## Proteome of purified Bacillus cereus endospores

Purified endospores of Bacillus cereus were digested with pTRUST, an ionic liquid-assisted preparation method designed to open the tough spore coat for shotgun proteomics. Proteins were identified by LC-MS/MS and quantified by spectral counting. Unlike B. subtilis, B. cereus spores carry an outer exosporium, a loose glycoprotein layer that surrounds the coat.

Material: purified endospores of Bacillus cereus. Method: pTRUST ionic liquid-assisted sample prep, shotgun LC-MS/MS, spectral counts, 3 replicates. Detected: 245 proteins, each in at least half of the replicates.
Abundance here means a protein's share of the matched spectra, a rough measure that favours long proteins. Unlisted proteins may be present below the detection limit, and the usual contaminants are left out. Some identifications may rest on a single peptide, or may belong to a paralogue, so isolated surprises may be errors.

Gene	Name	Amount (%)	Found in
BCE_4512	LysM domain protein	4.8	3/3
BCE_5520	Spore coat protein GerQ	4.4	3/3
BCE_3627	Glycosyl hydrolase, family 18	3.7	3/3
cna	Putative peptidoglycan bound protein (LPXTG motif)	3.6	3/3
dal	Alanine racemase	3.5	3/3
BCE_3549	Spore coat protein	2.3	3/3
BCE_2927	Inosine-uridine preferring nucleoside hydrolase family protein	2.3	3/3
BCE_5153	Cell wall surface anchor family protein	2.3	3/3
cotJC	CotJC protein	2	3/3
cwlJ	Cell wall hydrolase	1.9	3/3
BCE_5205	Conserved domain protein	1.8	3/3
BCE_0271	Lipoprotein, putative	1.5	3/3
sdhA	Succinate dehydrogenase, flavoprotein subunit	1.5	3/3
qcrA	Menaquinol-cytochrome c reductase, iron-sulfur subunit	1.5	3/3
BCE_5123	Lipoprotein	1.5	3/3
BCE_2556	Exosporium protein ExsK	1.5	3/3
BCE_2934	Exosporium protein C	1.4	3/3
BCE_0557	DUF2642 domain-containing protein	1.4	3/3
BCE_3292	Beta-lactam antibiotic acylase family protein	1.3	3/3
sdhB	Succinate dehydrogenase, iron-sulfur protein	1.3	3/3
spoIIIAG	Stage III sporulation protein AG	1.2	3/3
BCE_3739	Collagen-like protein	1.1	3/3
BCE_1620	Autolysin	1.1	3/3
cpdB	2',3'-cyclic-nucleotide 2'-phosphodiesterase	0.97	3/3
BCE_4935	ABC transporter, substrate-binding protein, putative	0.92	3/3
BCE_1593	superoxide dismutase	0.89	3/3
BCE_2844	Acetylglutamate kinase	0.88	3/3
BCE_0708	Amino acid ABC transporter, amino acid-binding protein	0.87	3/3
BCE_4157	YtkA-like	0.83	3/3
BCE_3713	Glycosyl hydrolase, family 25, putative	0.79	3/3
BCE_0724	Oligopeptide ABC transporter, oligopeptide-binding protein	0.78	3/3
qoxA	Quinol oxidase subunit 2	0.78	3/3
BCE_2047	Polysaccharide deacetylase, putative	0.69	3/3
sspB	Small, acid-soluble spore protein B	0.67	3/3
sasP	Small acid-soluble spore protein	0.65	3/3
groEL	Chaperonin GroEL	0.64	3/3
atpE	ATP synthase subunit c	0.64	3/3
BCE_0830	Conserved domain protein	0.61	3/3
BCE_2326	DUF4397 domain-containing protein	0.59	3/3
dacF	serine-type D-Ala-D-Ala carboxypeptidase	0.57	3/3
BCE_1447	Divergent polysaccharide deacetylase family protein	0.56	3/3
BCE_3266	LPXTG-motif cell wall anchor domain protein	0.54	3/3
BCE_5122	Lipoprotein	0.53	3/3
BCE_2065	Small, acid-soluble spore protein, alpha/beta family	0.53	3/3
BCE_5332	LPXTG-motif cell wall anchor domain	0.52	3/3
BCE_3326	LPXTG-motif cell wall anchor domain protein	0.5	3/3
tuf	Elongation factor Tu	0.5	3/3
BCE_5055	Conserved domain protein	0.49	3/3
BCE_3632	AhpC/TSA family protein	0.49	3/3
eno	Enolase	0.49	3/3
cotE	Spore coat protein E	0.49	3/3
BCE_3762	Conserved domain protein	0.48	3/3
BCE_4593	ThiJ/pfpI family protein	0.48	3/3
potD	Spermidine/putrescine ABC transporter, spermidine/putrescine-binding protein	0.47	3/3
BCE_3602	Oligopeptide ABC transporter, oligopeptide-binding protein, putative	0.47	3/3
BCE_2887	Group-specific protein	0.46	3/3
BCE_1581	BclA_C domain-containing protein	0.46	3/3
BCE_3243	Cytoplasmic protein	0.44	3/3
BCE_2037	NLP/P60 family protein	0.44	3/3
BCE_0558	Group-specific protein	0.43	3/3
BCE_2874	Group-specific protein	0.43	3/3
BCE_0540	Polysaccharide deacetylase, putative	0.42	3/3
cotJA	CotJA protein	0.4	3/3
BCE_3710	Autolysin	0.4	3/3
hup	DNA-binding protein HU	0.38	3/3
BCE_3059	Catalase	0.38	3/3
rplL	Large ribosomal subunit protein bL12	0.38	3/3
BCE_4151	SIMPL domain-containing protein	0.38	3/3
spoIVA	Stage IV sporulation protein A	0.38	3/3
qoxB	Quinol oxidase subunit 1	0.36	3/3
BCE_3917	Cation-transporting ATPase, E1-E2 family	0.34	3/3
BCE_4114	DUF3915 domain-containing protein	0.33	3/3
BCE_5020	TIGR00266 family protein	0.33	3/3
resA	Thiol-disulfide oxidoreductase ResA	0.33	3/3
BCE_4221	YkuD domain-containing protein	0.32	3/3
BCE_2738	Conserved domain protein	0.31	3/3
ahpC	Alkyl hydroperoxide reductase C	0.31	3/3
BCE_1667	Cupredoxin_1 domain-containing protein	0.31	3/3
rpsC	Small ribosomal subunit protein uS3	0.31	3/3
BCE_2114	Spore coat protein G	0.29	3/3
BCE_0899	DUF2935 domain-containing protein	0.29	3/3
BCE_1370	Spore-specific protein	0.29	3/3
BCE_1344	Membrane spanning protein	0.29	3/3
rpsB	Small ribosomal subunit protein uS2	0.29	3/3
BCE_1540	DUF3888 domain-containing protein	0.29	3/3
BCE_0056	YabP protein	0.27	3/3
BCE_3560	Conserved repeat domain protein	0.27	3/3
hppD	4-hydroxyphenylpyruvate dioxygenase	0.27	3/3
ctaC	Cytochrome c oxidase subunit 2	0.27	3/3
BCE_4516	Aminotransferase, class V	0.26	3/3
BCE_A0060	Surface layer protein	0.26	3/3
BCE_3134	Rubrerythrin domain-containing protein	0.25	3/3
BCE_3603	Oligopeptide ABC transporter, oligopeptide-binding protein, putative	0.25	3/3
rpsD	Small ribosomal subunit protein uS4	0.25	3/3
groES	Co-chaperonin GroES	0.24	3/3
BCE_2360	Group-specific protein	0.24	3/3
BCE_4972	S-layer homology domain protein	0.24	3/3
trx	Thioredoxin	0.24	3/3
BCE_4195	Lipase/acylhydrolase, putative	0.23	3/3
ftsH	ATP-dependent zinc metalloprotease FtsH	0.22	3/3
BCE_0822	Thioredoxin, putative	0.22	3/3
priA	Primosomal protein N'	0.22	3/3
dhaS	Aldehyde dehydrogenase	0.22	3/3
BCE_0210	Lipoprotein, putative	0.22	3/3
qcrB	Menaquinol-cytochrome c reductase, cytochrome b subunit	0.21	3/3
BCE_0468	Amino acid ABC transporter, amino acid-binding protein	0.21	3/3
BCE_4295	Uncharacterized protein	0.19	3/3
gap	Glyceraldehyde-3-phosphate dehydrogenase	0.19	3/3
rpsH	Small ribosomal subunit protein uS8	0.19	3/3
BCE_1555	L-cystine uptake protein TcyP	0.19	3/3
pdhC	Dihydrolipoamide acetyltransferase component of pyruvate dehydrogenase complex	0.18	3/3
BCE_4901	Sulfite reductase subunit alpha	0.16	3/3
atpD	ATP synthase subunit beta	0.16	3/3
BCE_2098	Amine oxidase, flavin-containing	0.16	3/3
tsf	Elongation factor Ts	0.16	3/3
BCE_0798	ABC transporter, substrate-binding protein, putative	0.16	3/3
cotX	Spore coat protein X (Insoluble fraction)	0.16	3/3
resB	ResB protein	0.16	3/3
BCE_4511	Forespore-specific protein, putative	0.16	3/3
BCE_3566	Inosine-uridine preferring nucleoside hydrolase family protein	0.15	3/3
rpsM	Small ribosomal subunit protein uS13	0.15	3/3
sucC	Succinate--CoA ligase [ADP-forming] subunit beta	0.15	3/3
BCE_1303	Oligopeptide ABC transporter, ATP-binding protein	0.15	3/3
BCE_4936	ABC transporter, ATP-binding protein	0.14	3/3
dnaE	DNA polymerase III subunit alpha	0.13	3/3
ndk	Nucleoside diphosphate kinase	0.13	3/3
ctaE	Cytochrome c oxidase, subunit III	0.13	3/3
BCE_3601	Oligopeptide ABC transporter, oligopeptide-binding protein, putative	0.13	3/3
fba	Fructose-bisphosphate aldolase, class II	0.13	3/3
ctaD	Cytochrome c oxidase subunit 1	0.13	3/3
rplS	Large ribosomal subunit protein bL19	0.13	3/3
BCE_3572	Squalene-hopene cyclase	0.13	3/3
BCE_2653	Transporter	0.12	3/3
BCE_1369	zinc_ribbon_2 domain-containing protein	0.12	3/3
BCE_0706	Sodium/alanine symporter family protein	0.12	3/3
sdhC	Succinate dehydrogenase, cytochrome b558 subunit	0.11	3/3
pdhD	Dihydrolipoyl dehydrogenase	0.1	3/3
rpsK	Small ribosomal subunit protein uS11	0.1	3/3
rplB	Large ribosomal subunit protein uL2	0.1	3/3
lytR	Polyisoprenyl-teichoic acid--peptidoglycan teichoic acid transferase TagU	0.1	3/3
acpP	Acyl carrier protein	0.1	3/3
pdhA	Pyruvate dehydrogenase E1 component subunit alpha	0.1	3/3
qoxC	Quinol oxidase subunit 3	0.1	3/3
minC	Probable septum site-determining protein MinC	0.1	3/3
rocA	1-pyrroline-5-carboxylate dehydrogenase	0.1	3/3
BCE_2880	DUF3870 domain-containing protein	0.1	3/3
prsA	Foldase protein PrsA	0.1	3/3
rpsI	Small ribosomal subunit protein uS9	0.1	2/3
atpA	ATP synthase subunit alpha	0.091	3/3
BCE_1390	Spore coat-associated protein	0.091	3/3
BCE_1773	Flagellar basal body protein	0.09	3/3
BCE_2496	Permease IIC component	0.09	3/3
BCE_1226	S-layer protein, putative	0.089	3/3
BCE_1127	IS3-family transposase, OrfA	0.089	3/3
BCE_0536	YfkD-like protein	0.089	3/3
BCE_2357	Group-specific protein	0.089	3/3
rplP	Large ribosomal subunit protein uL16	0.089	3/3
guaB	Inosine-5'-monophosphate dehydrogenase	0.089	3/3
rpsL	Small ribosomal subunit protein uS12	0.088	3/3
rpsG	Small ribosomal subunit protein uS7	0.088	3/3
BCE_4436	TolB domain protein	0.087	3/3
iolA	Malonate-semialdehyde dehydrogenase	0.087	3/3
yajC	Preprotein translocase, YajC subunit	0.087	3/3
rplX	Large ribosomal subunit protein uL24	0.087	3/3
BCE_3819	DUF3243 domain-containing protein	0.086	3/3
cwlD	Germination-specific N-acetylmuramoyl-L-alanine amidase	0.086	3/3
ecsA	ABC transporter, ATP-binding protein EcsA	0.077	3/3
rpsO	Small ribosomal subunit protein uS15	0.075	3/3
BCE_5353	Enterotoxin	0.074	3/3
BCE_2748	Uncharacterized protein	0.074	3/3
gabD	Succinate-semialdehyde dehydrogenase (NADP+)	0.074	3/3
BCE_3041	Lipoprotein, putative	0.074	3/3
BCE_2859	Sodium/alanine symporter family protein	0.073	3/3
gerPC	Spore germination protein GerPC	0.072	3/3
BCE_0605	AAA_PrkA domain-containing protein	0.07	2/3
ptsG	PTS system, glucose-specific IIABC component	0.07	2/3
BCE_1568	Ribosomal protein L5 domain protein	0.07	2/3
BCE_3153	Enas domain-containing protein	0.062	2/3
dnaK	Chaperone protein DnaK	0.062	2/3
ptsH	Phosphocarrier protein HPr	0.061	3/3
BCE_3826	Lipoprotein, Bmp family	0.061	3/3
BCE_5051	Group-specific protein	0.061	3/3
BCE_4960	DUF350 domain-containing protein	0.061	3/3
mdh	Malate dehydrogenase	0.059	3/3
fusA	Elongation factor G	0.059	3/3
BCE_1766	Flagellar M-ring protein	0.059	3/3
gdhA	Glutamate dehydrogenase	0.059	3/3
BCE_1304	Oligopeptide ABC transporter, ATP-binding protein	0.059	3/3
aceA	isocitrate lyase	0.059	3/3
ald	Alanine dehydrogenase	0.059	3/3
BCE_3921	Proline dipeptidase, putative	0.059	3/3
rplA	Large ribosomal subunit protein uL1	0.059	3/3
rpsR	Small ribosomal subunit protein bS18	0.058	3/3
BCE_4860	DUF3888 domain-containing protein	0.058	3/3
rpsS	Small ribosomal subunit protein uS19	0.058	3/3
spoIVB	Stage IV sporulation protein B	0.058	3/3
rplT	Large ribosomal subunit protein bL20	0.058	3/3
BCE_0945	Amino acid ABC transporter, amino acid-binding protein	0.058	3/3
BCE_1139	Uncharacterized protein	0.058	3/3
BCE_2060	histidine kinase	0.058	3/3
BCE_3674	Glu_synthase domain-containing protein	0.058	3/3
pykA	Pyruvate kinase	0.058	3/3
rplQ	Large ribosomal subunit protein bL17	0.058	3/3
rplU	Large ribosomal subunit protein bL21	0.058	2/3
pdhB	Pyruvate dehydrogenase complex E1 component, beta subunit	0.057	2/3
BCE_0040	YabG protein	0.056	2/3
kamA	L-lysine 2,3-aminomutase	0.047	2/3
BCE_2011	Branched-chain amino acid ABC transporter, ATP-binding protein	0.047	2/3
asd	Aspartate-semialdehyde dehydrogenase	0.046	2/3
BCE_0560	UDP-glucose/GDP-mannose dehydrogenase family	0.045	3/3
tig	Trigger factor	0.045	3/3
rpsE	Small ribosomal subunit protein uS5	0.045	3/3
rpsQ	Small ribosomal subunit protein uS17	0.045	3/3
rpsZ	Small ribosomal subunit protein uS14	0.045	3/3
rpsJ	Small ribosomal subunit protein uS10	0.045	3/3
rpmC	Large ribosomal subunit protein uL29	0.045	3/3
BCE_1353	Sodium/proline symporter	0.045	3/3
BCE_0962	Autolysin	0.045	3/3
BCE_4388	Sporulation protein YqfC	0.045	3/3
pepA	Probable cytosol aminopeptidase	0.045	3/3
atpF	ATP synthase subunit b	0.045	3/3
hfq	RNA-binding protein Hfq	0.045	3/3
cstA	Carbon starvation protein A	0.045	3/3
BCE_1161	Lipoprotein, putative	0.045	3/3
BCE_5247	DUF1657 domain-containing protein	0.045	3/3
ccpA	Catabolite control protein A	0.045	3/3
BCE_4594	Germination protein gere-related protein	0.045	3/3
BCE_5315	CHRD domain-containing protein	0.045	3/3
BCE_4316	ComG operon protein 6, putative	0.045	3/3
BCE_4241	Glycerophosphoryl diester phosphodiesterase family protein	0.045	3/3
BCE_1327	Methyltransf_11 domain-containing protein	0.045	3/3
fer	Ferredoxin	0.045	3/3
dpS	General stress protein	0.045	3/3
BCE_2872	DedA family protein	0.045	3/3
BCE_3369	DUF2785 domain-containing protein	0.045	3/3
spoVS	Stage V sporulation protein S	0.045	3/3
gatC	Aspartyl/glutamyl-tRNA(Asn/Gln) amidotransferase subunit C	0.044	2/3
BCE_2393	Transcriptional regulator, ArsR family	0.044	2/3
BCE_1233	Nitrogen regulation protein NIFR3	0.044	2/3
BCE_4076	Acetyl-CoA acetyltransferase	0.043	2/3
BCE_1594	serine-type D-Ala-D-Ala carboxypeptidase	0.043	2/3
BCE_0871	Peroxiredoxin family protein	0.043	2/3
rplF	Large ribosomal subunit protein uL6	0.043	2/3
glyA	Serine hydroxymethyltransferase	0.042	2/3
rplK	Large ribosomal subunit protein uL11	0.042	2/3

Many top-ranked proteins are outer spore layer components: exosporium proteins ExsK and ExsC, a collagen-like protein, and alanine racemase, an exosporium enzyme that converts the germinant L-alanine. The coat proteins GerQ and CotE, the germination-specific cell wall hydrolase CwlJ, and small acid-soluble spore proteins that protect spore DNA are also present. Several LPXTG-anchored cell-wall proteins rank highly and could serve as species-specific markers.